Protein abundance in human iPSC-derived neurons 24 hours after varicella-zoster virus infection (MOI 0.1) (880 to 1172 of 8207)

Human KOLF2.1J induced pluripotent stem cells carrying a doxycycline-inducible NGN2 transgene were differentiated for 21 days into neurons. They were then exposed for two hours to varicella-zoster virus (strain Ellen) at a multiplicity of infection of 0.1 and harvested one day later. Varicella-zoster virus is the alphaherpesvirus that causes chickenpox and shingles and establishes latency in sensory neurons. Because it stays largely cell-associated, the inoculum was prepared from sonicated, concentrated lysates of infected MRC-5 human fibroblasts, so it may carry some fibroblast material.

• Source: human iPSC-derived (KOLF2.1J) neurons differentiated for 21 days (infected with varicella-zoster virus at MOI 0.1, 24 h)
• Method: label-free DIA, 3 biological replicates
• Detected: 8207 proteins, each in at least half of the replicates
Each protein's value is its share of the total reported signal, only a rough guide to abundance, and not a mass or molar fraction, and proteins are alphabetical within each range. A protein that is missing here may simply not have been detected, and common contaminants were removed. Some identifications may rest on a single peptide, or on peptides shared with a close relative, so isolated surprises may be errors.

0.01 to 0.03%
• ABAT (4-aminobutyrate aminotransferase, mitochondrial) [P80404]
• ABHD10 (Palmitoyl-protein thioesterase ABHD10, mitochondrial) [Q9NUJ1]
• ACSL3 (Fatty acid CoA ligase Acsl3) [O95573]
• ADISSP (Adipose-secreted signaling protein) [Q9GZN8]
• ADSS2 (Adenylosuccinate synthetase isozyme 2) [P30520]
• AGK (Acylglycerol kinase, mitochondrial) [Q53H12]
• AGPAT1 (1-acyl-sn-glycerol-3-phosphate acyltransferase alpha) [Q99943]
• AIFM1 (Apoptosis-inducing factor 1, mitochondrial) [O95831]
• AIMP2 (Aminoacyl tRNA synthase complex-interacting multifunctional protein 2) [Q13155]
• AK3 (GTP:AMP phosphotransferase AK3, mitochondrial) [Q9UIJ7]
• AKAP12 (A-kinase anchor protein 12) [Q02952]
• AKR7A2/AKR7L (Aflatoxin B1 aldehyde reductase member 2) [O43488]
• ALDH4A1 (Delta-1-pyrroline-5-carboxylate dehydrogenase, mitochondrial) [P30038]
• ALDH5A1 (Succinate-semialdehyde dehydrogenase, mitochondrial) [P51649]
• AMPD2 (AMP deaminase 2) [Q01433]
• ANKFY1 (Rabankyrin-5) [Q9P2R3]
• AP1G1 (AP-1 complex subunit gamma-1) [O43747]
• AP3D1 (AP-3 complex subunit delta-1) [O14617]
• APEH (Acylamino-acid-releasing enzyme) [P13798]
• API5 (Apoptosis inhibitor 5) [Q9BZZ5]
• APRT (Adenine phosphoribosyltransferase) [P07741]
• ARF6 (ADP-ribosylation factor 6) [P62330]
• ARG2 (Arginase-2, mitochondrial) [P78540]
• ARPC5 (Actin-related protein 2/3 complex subunit 5) [O15511]
• ASAH1 (Acid ceramidase) [Q13510]
• ASMTL (Probable bifunctional dTTP/UTP pyrophosphatase/methyltransferase protein) [O95671]
• ASNS (Asparagine synthetase [glutamine-hydrolyzing]) [P08243]
• ATAD1 (Outer mitochondrial transmembrane helix translocase) [Q8NBU5]
• ATL1 (Atlastin-1) [Q8WXF7]
• ATP2A2 (Sarcoplasmic/endoplasmic reticulum calcium ATPase 2) [P16615]
• ATP5MJ (ATP synthase F(0) complex subunit j, mitochondrial) [P56378]
• ATP6AP1 (V-type proton ATPase subunit S1) [Q15904]
• ATP6V0C (V-type proton ATPase 16 kDa proteolipid subunit c) [P27449]
• ATP6V1D (V-type proton ATPase subunit D) [Q9Y5K8]
• ATP6V1G1 (V-type proton ATPase subunit G 1) [O75348]
• ATP9A (Probable phospholipid-transporting ATPase IIA) [O75110]
• BCAP31 (B-cell receptor-associated protein 31) [P51572]
• BTF3L4 (Transcription factor BTF3 homolog 4) [Q96K17]
• BZW1 (eIF5-mimic protein 2) [Q7L1Q6]
• CACYBP (Calcyclin-binding protein) [Q9HB71]
• CADM1 (Cell adhesion molecule 1) [Q9BY67]
• CAMK2G (Calcium/calmodulin-dependent protein kinase type II subunit gamma) [Q13555]
• CAMKV (CaM kinase-like vesicle-associated protein) [Q8NCB2]
• CAP2 (Adenylyl cyclase-associated protein 2) [P40123]
• CAPN1 (Calpain-1 catalytic subunit) [P07384]
• CARHSP1 (Calcium-regulated heat-stable protein 1) [Q9Y2V2]
• CARM1 (Histone-arginine methyltransferase CARM1) [Q86X55]
• CBFB (Core-binding factor subunit beta) [Q13951]
• CBR1 (Carbonyl reductase [NADPH] 1) [P16152]
• CBX5 (Chromobox protein homolog 5) [P45973]
• CDH2 (Cadherin-2) [P19022]
• CDIPT (CDP-diacylglycerol--inositol 3-phosphatidyltransferase) [O14735]
• CENPV (Centromere protein V) [Q7Z7K6]
• CISD1 (CDGSH iron-sulfur domain-containing protein 1) [Q9NZ45]
• CISD2 (CDGSH iron-sulfur domain-containing protein 2) [Q8N5K1]
• CLASP1 (CLIP-associating protein 1) [Q7Z460]
• CLIC4 (Chloride intracellular channel protein 4) [Q9Y696]
• CLIP2 (CAP-Gly domain-containing linker protein 2) [Q9UDT6]
• CNP (2',3'-cyclic-nucleotide 3'-phosphodiesterase) [P09543]
• COMT (Catechol O-methyltransferase) [P21964]
• COPG2 (Coatomer subunit gamma-2) [Q9UBF2]
• COPS2 (COP9 signalosome complex subunit 2) [P61201]
• COPS3 (COP9 signalosome complex subunit 3) [Q9UNS2]
• COPS4 (COP9 signalosome complex subunit 4) [Q9BT78]
• COPS6 (COP9 signalosome complex subunit 6) [Q7L5N1]
• COPZ1 (Coatomer subunit zeta-1) [P61923]
• CPNE3 (Copine-3) [O75131]
• CRK (Adapter molecule crk) [P46108]
• CRTAC1 (Cartilage acidic protein 1) [Q9NQ79]
• CSDE1 (Cold shock domain-containing protein E1) [O75534]
• CSNK2B (Casein kinase II subunit beta) [P67870]
• CTNNB1 (Catenin beta-1) [P35222]
• CUL2 (Cullin-2) [Q13617]
• CUL3 (Cullin-3) [Q13618]
• CUTA (Protein CutA) [O60888]
• CYC1 (Cytochrome c1, heme protein, mitochondrial) [P08574]
• CYP51A1 (Lanosterol 14-alpha demethylase) [Q16850]
• CYTH3/CYTH2/CYTH1 (Cytohesin-3) [O43739]
• DAD1 (Dolichyl-diphosphooligosaccharide--protein glycosyltransferase subunit DAD1) [P61803]
• DBNL (Drebrin-like protein) [Q9UJU6]
• DCTN4 (Dynactin subunit 4) [Q9UJW0]
• DDTL/DDT (D-dopachrome decarboxylase-like protein) [A6NHG4]
• DERL1 (Derlin-1) [Q9BUN8]
• DHCR7 (7-dehydrocholesterol reductase) [Q9UBM7]
• DHX15 (ATP-dependent RNA helicase DHX15) [O43143]
• DIRAS1 (GTP-binding protein Di-Ras1) [O95057]
• DLAT (Dihydrolipoyllysine-residue acetyltransferase component of pyruvate dehydrogenase complex, mitochondrial) [P10515]
• DNAJA1 (DnaJ homolog subfamily A member 1) [P31689]
• DNAJB11 (DnaJ homolog subfamily B member 11) [Q9UBS4]
• EEF1D (Elongation factor 1-delta) [P29692]
• EIF1AX/EIF1AY (Eukaryotic translation initiation factor 1A, X-chromosomal) [P47813]
• EIF2B3 (Translation initiation factor eIF2B subunit gamma) [Q9NR50]
• EIF2S1 (Eukaryotic translation initiation factor 2 subunit 1) [P05198]
• EIF2S3/EIF2S3B (Eukaryotic translation initiation factor 2 subunit 3) [P41091]
• EIF3B (Eukaryotic translation initiation factor 3 subunit B) [P55884]
• EIF3E (Eukaryotic translation initiation factor 3 subunit E) [P60228]
• EIF3G (Eukaryotic translation initiation factor 3 subunit G) [O75821]
• EIF4B (Eukaryotic translation initiation factor 4B) [P23588]
• ELOB (Elongin-B) [Q15370]
• EML4 (Echinoderm microtubule-associated protein-like 4) [Q9HC35]
• ENDOD1 (Endonuclease domain-containing 1 protein) [O94919]
• EPB41 (Protein 4.1) [P11171]
• EPRS1 (Bifunctional glutamate/proline--tRNA ligase) [P07814]
• ERGIC1 (Endoplasmic reticulum-Golgi intermediate compartment protein 1) [Q969X5]
• ERO1A (ERO1-like protein alpha) [Q96HE7]
• EWSR1 (RNA-binding protein EWS) [Q01844]
• FAHD1 (Oxaloacetate tautomerase FAHD1, mitochondrial) [Q6P587]
• FAM98B (Protein FAM98B) [Q52LJ0]
• FBXO2 (F-box only protein 2) [Q9UK22]
• FIS1 (Mitochondrial fission 1 protein) [Q9Y3D6]
• FSD1 (Fibronectin type III and SPRY domain-containing protein 1) [Q9BTV5]
• FXR1 (RNA-binding protein FXR1) [P51114]
• G3BP2 (Ras GTPase-activating protein-binding protein 2) [Q9UN86]
• GLS (Glutaminase kidney isoform, mitochondrial) [O94925]
• GNA13 (Guanine nucleotide-binding protein subunit alpha-13) [Q14344]
• GNL1 (Guanine nucleotide-binding protein-like 1) [P36915]
• GNPDA1/GNPDA2 (Glucosamine-6-phosphate deaminase 1) [P46926]
• GPD2 (Glycerol-3-phosphate dehydrogenase, mitochondrial) [P43304]
• GPS1 (COP9 signalosome complex subunit 1) [Q13098]
• GPX1 (Glutathione peroxidase 1) [P07203]
• GPX4 (Phospholipid hydroperoxide glutathione peroxidase GPX4) [P36969]
• GRB2 (Growth factor receptor-bound protein 2) [P62993]
• GRHPR (Glyoxylate reductase/hydroxypyruvate reductase) [Q9UBQ7]
• GSPT1/GSPT2 (Eukaryotic peptide chain release factor GTP-binding subunit ERF3A) [P15170]
• GSS (Glutathione synthetase) [P48637]
• GSTM2/GSTM4/GSTM1 (Glutathione S-transferase Mu 2) [P28161]
• H1-10 (Histone H1.10) [Q92522]
• HADHB (Trifunctional enzyme subunit beta, mitochondrial) [P55084]
• HDAC2 (Histone deacetylase 2) [Q92769]
• HIP1 (Huntingtin-interacting protein 1) [O00291]
• HNRNPLL (Heterogeneous nuclear ribonucleoprotein L-like) [Q8WVV9]
• HNRNPUL1 (Heterogeneous nuclear ribonucleoprotein U-like protein 1) [Q9BUJ2]
• HPCAL1 (Hippocalcin-like protein 1) [P37235]
• HPRT1 (Hypoxanthine-guanine phosphoribosyltransferase) [P00492]
• HSD17B4 (Peroxisomal multifunctional enzyme type 2) [P51659]
• HUWE1 (E3 ubiquitin-protein ligase HUWE1) [Q7Z6Z7]
• IARS2 (Isoleucine--tRNA ligase, mitochondrial) [Q9NSE4]
• IPO9 (Importin-9) [Q96P70]
• IRGQ (Immunity-related GTPase family Q protein) [Q8WZA9]
• ISOC1 (Isochorismatase domain-containing protein 1) [Q96CN7]
• KBTBD11 (Kelch repeat and BTB domain-containing protein 11) [O94819]
• KIDINS220 (Kinase D-interacting substrate of 220 kDa) [Q9ULH0]
• KIF21A (Kinesin-like protein KIF21A) [Q7Z4S6]
• KPNA6 (Importin subunit alpha-7) [O60684]
• LAMP1 (Lysosome-associated membrane glycoprotein 1) [P11279]
• LARP1 (La-related protein 1) [Q6PKG0]
• LARS1 (Leucine--tRNA ligase, cytoplasmic) [Q9P2J5]
• LCMT1 (Leucine carboxyl methyltransferase 1) [Q9UIC8]
• LETM1 (Mitochondrial proton/calcium exchanger protein) [O95202]
• LMAN1 (Protein ERGIC-53) [P49257]
• LMNB2 (Lamin-B2) [Q03252]
• LONP1 (Lon protease homolog, mitochondrial) [P36776]
• LPCAT1 (Lysophosphatidylcholine acyltransferase 1) [Q8NF37]
• LRRC40 (Leucine-rich repeat-containing protein 40) [Q9H9A6]
• LSAMP (Limbic system-associated membrane protein) [Q13449]
• LSM4 (U6 snRNA-associated Sm-like protein LSm4) [Q9Y4Z0]
• LSS (Lanosterol synthase) [P48449]
• LYPLA1 (Acyl-protein thioesterase 1) [O75608]
• M (Matrix protein 1) [P03485] from Influenza A virus
• MAGOH/MAGOHB (Protein mago nashi homolog) [P61326]
• MAP1A (Microtubule-associated protein 1A) [P78559]
• MAP1S (Microtubule-associated protein 1S) [Q66K74]
• MAP2K2/MAP2K1 (Dual specificity mitogen-activated protein kinase kinase 2) [P36507]
• MAP2K4 (Dual specificity mitogen-activated protein kinase kinase 4) [P45985]
• MARK2 (Serine/threonine-protein kinase MARK2) [Q7KZI7]
• MESD (LRP chaperone MESD) [Q14696]
• MINK1/MAP4K4/TNIK (Misshapen-like kinase 1) [Q8N4C8]
• MTDH (Protein LYRIC) [Q86UE4]
• MTHFD1 (C-1-tetrahydrofolate synthase, cytoplasmic) [P11586]
• MTPN (Myotrophin) [P58546]
• MVD (Diphosphomevalonate decarboxylase) [P53602]
• MYG1 (MYG1 exonuclease) [Q9HB07]
• MYL12A/MYL12B/MYL9 (Myosin regulatory light chain 12A) [P19105]
• MYO18A (Unconventional myosin-XVIIIa) [Q92614]
• MYO1B (Unconventional myosin-Ib) [O43795]
• NAMPT (Nicotinamide phosphoribosyltransferase) [P43490]
• NAXE (NAD(P)H-hydrate epimerase) [Q8NCW5]
• NDUFS4 (NADH dehydrogenase [ubiquinone] iron-sulfur protein 4, mitochondrial) [O43181]
• NDUFV1 (NADH dehydrogenase [ubiquinone] flavoprotein 1, mitochondrial) [P49821]
• NEDD8 (Ubiquitin-like protein NEDD8) [Q15843]
• NEGR1 (Neuronal growth regulator 1) [Q7Z3B1]
• NEO1 (Neogenin) [Q92859]
• NFASC (Neurofascin) [O94856]
• NIPSNAP2 (Protein NipSnap homolog 2) [O75323]
• NMT1 (Glycylpeptide N-tetradecanoyltransferase 1) [P30419]
• NSFL1C (NSFL1 cofactor p47) [Q9UNZ2]
• NT5C2 (Cytosolic purine 5'-nucleotidase) [P49902]
• OAT (Ornithine aminotransferase, mitochondrial) [P04181]
• OCIAD2 (OCIA domain-containing protein 2) [Q56VL3]
• P2RX3 (P2X purinoceptor 3) [P56373]
• PABPN1/PABPN1L (Polyadenylate-binding protein 2) [Q86U42]
• PACS1 (Phosphofurin acidic cluster sorting protein 1) [Q6VY07]
• PARP1 (Poly [ADP-ribose] polymerase 1) [P09874]
• PCYOX1L (Prenylcysteine oxidase 1-like) [Q8NBM8]
• PDCD6IP (Programmed cell death 6-interacting protein) [Q8WUM4]
• PDE6D (Retinal rod rhodopsin-sensitive cGMP 3',5'-cyclic phosphodiesterase subunit delta) [O43924]
• PDXP (Chronophin) [Q96GD0]
• PFKP (ATP-dependent 6-phosphofructokinase, platelet type) [Q01813]
• PGRMC1 (Membrane-associated progesterone receptor component 1) [O00264]
• PHYHIPL (Phytanoyl-CoA hydroxylase-interacting protein-like) [Q96FC7]
• PITHD1 (PITH domain-containing protein 1) [Q9GZP4]
• PLBD2 (Putative phospholipase B-like 2) [Q8NHP8]
• PLCL1 (Inactive phospholipase C-like protein 1) [Q15111]
• PLCXD3 (PI-PLC X domain-containing protein 3) [Q63HM9]
• PLPPR3 (Phospholipid phosphatase-related protein type 3) [Q6T4P5]
• PLXNA1/PLXNA2 (Plexin-A1) [Q9UIW2]
• POR (NADPH--cytochrome P450 reductase) [P16435]
• PPAT (Amidophosphoribosyltransferase) [Q06203]
• PPIL1 (Peptidyl-prolyl cis-trans isomerase-like 1) [Q9Y3C6]
• PPP2R2A (Serine/threonine-protein phosphatase 2A 55 kDa regulatory subunit B alpha isoform) [P63151]
• PPP2R5B (Serine/threonine-protein phosphatase 2A 56 kDa regulatory subunit beta isoform) [Q15173]
• PPP2R5E (Serine/threonine-protein phosphatase 2A 56 kDa regulatory subunit epsilon isoform) [Q16537]
• PREPL (Prolyl endopeptidase-like) [Q4J6C6]
• PRKACG (cAMP-dependent protein kinase catalytic subunit gamma) [P22612]
• PRKCE (Protein kinase C epsilon type) [Q02156]
• PRKCSH (Glucosidase 2 subunit beta) [P14314]
• PRKG1 (cGMP-dependent protein kinase 1) [Q13976]
• PRPF19 (Pre-mRNA-processing factor 19) [Q9UMS4]
• PSMD4 (26S proteasome non-ATPase regulatory subunit 4) [P55036]
• PSMD7 (26S proteasome non-ATPase regulatory subunit 7) [P51665]
• PSPC1 (Paraspeckle component 1) [Q8WXF1]
• PTPRS (Receptor-type tyrosine-protein phosphatase S) [Q13332]
• PUF60 (Poly(U)-binding-splicing factor PUF60) [Q9UHX1]
• QARS1 (Glutamine--tRNA ligase) [P47897]
• RAB2B (Ras-related protein Rab-2B) [Q8WUD1]
• RAB35 (Ras-related protein Rab-35) [Q15286]
• RAB3B (Ras-related protein Rab-3B) [P20337]
• RAB5A (Ras-related protein Rab-5A) [P20339]
• RABGAP1 (Rab GTPase-activating protein 1) [Q9Y3P9]
• RAP2C/RAP2B/RAP2A (Ras-related protein Rap-2c) [Q9Y3L5]
• RBM39 (RNA-binding protein 39) [Q14498]
• RBM8A (RNA-binding protein 8A) [Q9Y5S9]
• REEP1 (Receptor expression-enhancing protein 1) [Q9H902]
• RHEB (GTP-binding protein Rheb) [Q15382]
• RPL36AL/RPL36A (Ribosomal protein eL42-like) [Q969Q0]
• RPS29 (Small ribosomal subunit protein uS14) [P62273]
• RPS6KA3 (Ribosomal protein S6 kinase alpha-3) [P51812]
• SAMM50 (Sorting and assembly machinery component 50 homolog) [Q9Y512]
• SARM1 (NAD(+) hydrolase SARM1) [Q6SZW1]
• SARNP (SAP domain-containing ribonucleoprotein) [P82979]
• SCAMP5 (Secretory carrier-associated membrane protein 5) [Q8TAC9]
• SDCBP (Syntenin-1) [O00560]
• SDHA (Succinate dehydrogenase [ubiquinone] flavoprotein subunit, mitochondrial) [P31040]
• SDHB (Succinate dehydrogenase [ubiquinone] iron-sulfur subunit, mitochondrial) [P21912]
• SEC23A (Protein transport protein Sec23A) [Q15436]
• SEC31A (Protein transport protein Sec31A) [O94979]
• SF3B1 (Splicing factor 3B subunit 1) [O75533]
• SF3B2 (Splicing factor 3B subunit 2) [Q13435]
• SF3B3 (Splicing factor 3B subunit 3) [Q15393]
• SH3BGRL2 (SH3 domain-binding glutamic acid-rich-like protein 2) [Q9UJC5]
• SHTN1 (Shootin-1) [A0MZ66]
• SLC17A6 (Vesicular glutamate transporter 2) [Q9P2U8]
• SLC7A5 (Large neutral amino acids transporter small subunit 1) [Q01650]
• SMAP1 (Stromal membrane-associated protein 1) [Q8IYB5]
• SNRPD1 (Small nuclear ribonucleoprotein Sm D1) [P62314]
• SNU13 (NHP2-like protein 1) [P55769]
• SNX4 (Sorting nexin-4) [O95219]
• SOD2 (Superoxide dismutase [Mn], mitochondrial) [P04179]
• SPCS2 (Signal peptidase complex subunit 2) [Q15005]
• SRCIN1 (SRC kinase signaling inhibitor 1) [Q9C0H9]
• SRSF10 (Serine/arginine-rich splicing factor 10) [O75494]
• SRSF11 (Serine/arginine-rich splicing factor 11) [Q05519]
• SSRP1 (FACT complex subunit SSRP1) [Q08945]
• SUCLG1 (Succinate--CoA ligase [ADP/GDP-forming] subunit alpha, mitochondrial) [P53597]
• SUGP2 (SURP and G-patch domain-containing protein 2) [Q8IX01]
• SUMO4/SUMO2/SUMO3 (Small ubiquitin-related modifier 4) [Q6EEV6]
• SYNGR1 (Synaptogyrin-1) [O43759]
• TBCA (Tubulin-specific chaperone A) [O75347]
• TFAM (Transcription factor A, mitochondrial) [Q00059]
• TFG (Protein TFG) [Q92734]
• TIMM44 (Mitochondrial import inner membrane translocase subunit TIM44) [O43615]
• TIPRL (TIP41-like protein) [O75663]
• TMEFF1 (Tomoregulin-1) [Q8IYR6]
• TMEM33 (Transmembrane protein 33) [P57088]
• TMPO (Lamina-associated polypeptide 2, isoforms beta/gamma) [P42167]
• TOLLIP (Toll-interacting protein) [Q9H0E2]
• TPM3 (Tropomyosin alpha-3 chain) [P06753]
• TRIO (Triple functional domain protein) [O75962]
• TWF1 (Twinfilin-1) [Q12792]
• U2AF1 (Splicing factor U2AF 35 kDa subunit) [Q01081]
• UBAP2L (Ubiquitin-associated protein 2-like) [Q14157]
• UBFD1 (Ubiquitin domain-containing protein UBFD1) [O14562]
• UGGT1 (UDP-glucose:glycoprotein glucosyltransferase 1) [Q9NYU2]
• USO1 (General vesicular transport factor p115) [O60763]
• USP9Y/USP9X (Ubiquitin carboxyl-terminal hydrolase 9Y) [O00507]
• VBP1 (Prefoldin subunit 3) [P61758]
• VKORC1L1 (Vitamin K epoxide reductase complex subunit 1-like protein 1) [Q8N0U8]
• VPS29 (Vacuolar protein sorting-associated protein 29) [Q9UBQ0]
• VTA1 (Vacuolar protein sorting-associated protein VTA1 homolog) [Q9NP79]
• WBP2 (WW domain-binding protein 2) [Q969T9]
• WDR37 (WD repeat-containing protein 37) [Q9Y2I8]
• WDR77 (Methylosome protein WDR77) [Q9BQA1]
• WDR82 (WD repeat-containing protein 82) [Q6UXN9]